FBXO31 D334N versus wild-type FBXO31 in knockout human HEK293T cells

FBXO31-knockout HEK293T cells were given a Shield-1-stabilised, degron-tagged FBXO31, either wild-type or carrying the D334N substitution, and both were induced for 12 h. FBXO31 is the substrate receptor of an SCF ubiquitin ligase that normally recognises proteins ending in a C-terminal amide. D334N is a dominant de novo mutation found in patients with cerebral palsy. This study found that the variant reverses that preference, so that proteins with unmodified C termini become its targets. Comparing it with the wild-type protein shows which proteins the variant affects beyond normal FBXO31 activity.

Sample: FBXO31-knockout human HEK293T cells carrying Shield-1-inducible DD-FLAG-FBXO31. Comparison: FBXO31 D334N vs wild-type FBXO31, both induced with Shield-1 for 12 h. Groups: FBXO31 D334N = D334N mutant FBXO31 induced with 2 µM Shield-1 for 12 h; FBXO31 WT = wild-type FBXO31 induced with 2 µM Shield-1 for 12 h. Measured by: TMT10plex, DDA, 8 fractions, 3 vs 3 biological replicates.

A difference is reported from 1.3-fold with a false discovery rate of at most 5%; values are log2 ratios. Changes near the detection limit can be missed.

Of 5601 proteins tested, 11 were higher and 54 lower in “FBXO31 D334N” than in “FBXO31 WT”.

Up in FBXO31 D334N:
Sulfotransferase 1A1 (SULT1A1): +0.7, 3/3 agree; Protein yippee-like 5 (YPEL5): +0.5, 3/3 agree; Argininosuccinate synthase (ASS1): +0.5, 3/3 agree; Survival of motor neuron-related-splicing factor 30 (SMNDC1): +0.4, 3/3 agree; G2/mitotic-specific cyclin-B1 (CCNB1): +0.4, 3/3 agree; Centromere protein F (CENPF): +0.4, 3/3 agree; EPM2A-interacting protein 1 (EPM2AIP1): +0.4, 3/3 agree; Cytoskeleton-associated protein 2 (CKAP2): +0.4, 3/3 agree; Zinc finger protein 711 (ZNF711): +0.4, 3/3 agree; Histone H1.0 (H1-0): +0.4, 3/3 agree; Hydroxymethylglutaryl-CoA synthase, cytoplasmic (HMGCS1): +0.4, 3/3 agree.

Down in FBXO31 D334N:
RAB7A-interacting MON1-CCZ1 complex subunit 1 (RIMOC1): -1.4, 3/3 agree; Zinc finger matrin-type protein 2 (ZMAT2): -1.3, 3/3 agree; Chromobox protein homolog 2 (CBX2): -1.2, 3/3 agree; LIM domain-containing protein 2 (LIMD2): -1.1, 3/3 agree; Protein SGT1 homolog (SUGT1): -1.1, 3/3 agree; Mitochondrial fission regulator 1-like (MTFR1L): -1.1, 3/3 agree; Flotillin-1 (FLOT1): -1.1, 3/3 agree; mRNA-decapping enzyme 1B (DCP1B): -1.1, 3/3 agree; Hypoxia-inducible factor 1-alpha inhibitor (HIF1AN): -0.9, 3/3 agree; Craniofacial development protein 1 (CFDP1): -0.9, 3/3 agree; Abasic site processing protein HMCES (HMCES): -0.8, 3/3 agree; Golgi-associated PDZ and coiled-coil motif-containing protein (GOPC): -0.8, 3/3 agree; Apolipoprotein L2 (APOL2): -0.8, 3/3 agree; Uncharacterized protein C19orf47 (C19orf47): -0.7, 3/3 agree; Targeting protein for Xklp2 (TPX2): -0.7, 3/3 agree; ATP-citrate synthase (ACLY): -0.7, 3/3 agree; Omega-amidase NIT2 (NIT2): -0.7, 3/3 agree; Ataxin-10 (ATXN10): -0.7, 3/3 agree; Pseudouridylate synthase TRUB1 (TRUB1): -0.7, 3/3 agree; DNA repair endonuclease XPF (ERCC4): -0.6, 3/3 agree; Flotillin-2 (FLOT2): -0.6, 3/3 agree; Nitric oxide synthase-interacting protein (NOSIP): -0.6, 3/3 agree; Clathrin light chain A (CLTA): -0.6, 3/3 agree; ATPase WRNIP1 (WRNIP1): -0.6, 3/3 agree; Leucine-rich repeat-containing protein 41 (LRRC41): -0.6, 3/3 agree; Disks large-associated protein 5 (DLGAP5): -0.6, 3/3 agree; 5'-AMP-activated protein kinase subunit gamma-1 (PRKAG1): -0.5, 3/3 agree; Zinc finger C3H1 domain-containing protein (ZFC3H1): -0.5, 3/3 agree.
rRNA methyltransferase 1, mitochondrial (MRM1): -0.5, 3/3 agree; Clathrin heavy chain 1 (CLTC): -0.5, 3/3 agree; SKA complex subunit 1 (SKA1): -0.5, 3/3 agree; 5'-AMP-activated protein kinase catalytic subunit alpha-1 (PRKAA1): -0.5, 3/3 agree; Paired amphipathic helix protein Sin3a (SIN3A): -0.5, 3/3 agree; Testis-expressed protein 30 (TEX30): -0.5, 3/3 agree; SURP and G-patch domain-containing protein 1 (SUGP1): -0.5, 3/3 agree; Deoxycytidylate deaminase (DCTD): -0.5, 3/3 agree; ADP-ribosylation factor-like protein 6-interacting protein 4 (ARL6IP4): -0.5, 3/3 agree; NEDD8 ultimate buster 1 (NUB1): -0.5, 3/3 agree; Histone deacetylase 1 (HDAC1): -0.5, 3/3 agree; Protein RCC2 (RCC2): -0.5, 3/3 agree; Caspase-6 (CASP6): -0.5, 3/3 agree; Histone deacetylase complex subunit SAP30 (SAP30): -0.5, 3/3 agree; Serine/threonine-protein kinase 4 (STK4): -0.4, 3/3 agree; 3-hydroxy-3-methylglutaryl-coenzyme A reductase (HMGCR): -0.4, 3/3 agree; PHD finger protein 10 (PHF10): -0.4, 3/3 agree; Replication termination factor 2 (RTF2): -0.4, 3/3 agree; Leucine-rich repeat-containing protein 57 (LRRC57): -0.4, 3/3 agree; Phosphatidylinositol-3,5-bisphosphate 3-phosphatase MTMR6 (MTMR6): -0.4, 3/3 agree; Nuclear migration protein nudC (NUDC): -0.4, 3/3 agree; Transcription factor p65 (RELA): -0.4, 3/3 agree; Nuclear receptor coactivator 5 (NCOA5): -0.4, 3/3 agree; Putative E3 ubiquitin-protein ligase UBR7 (UBR7): -0.4, 3/3 agree; Proteasome activator complex subunit 1 (PSME1): -0.4, 3/3 agree; Steroid hormone receptor ERR1 (ESRRA): -0.4, 3/3 agree.

Most changes are decreases in cells expressing the D334N variant, and they span proteins with unrelated functions. Examples include ZMAT2, CBX2, SUGT1, HIF1AN, HMCES and both flotillin-1 and flotillin-2, which is what a ligase that now targets unmodified C termini would produce. The modest increases include cell-cycle proteins such as cyclin B1 and CENPF, and they may reflect secondary effects rather than direct stabilisation.